**A0A0K8RKF6 – 40S ribosomal protein S3a, Ixodes ricinus**

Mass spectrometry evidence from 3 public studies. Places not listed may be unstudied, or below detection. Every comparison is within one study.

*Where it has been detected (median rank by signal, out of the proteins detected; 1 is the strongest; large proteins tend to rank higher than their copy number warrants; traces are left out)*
• midgut  no. 450 of 820 (3 studies, 410 to 490)

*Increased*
• fully fed vs unfed, in midgut of Ixodes ricinus nymphs: 3.3x (n=3)
• 1 day of feeding vs unfed, in midgut of adult female Ixodes ricinus ticks: 2x (n=3)
• 3 days of feeding vs unfed, in midgut of adult female Ixodes ricinus ticks: 3.2x (n=3)
• 5 days of feeding vs unfed, in midgut of adult female Ixodes ricinus ticks: 2.2x (n=3)
• 11 days after detachment vs unfed, in midgut of adult female Ixodes ricinus ticks: 2.4x (n=3)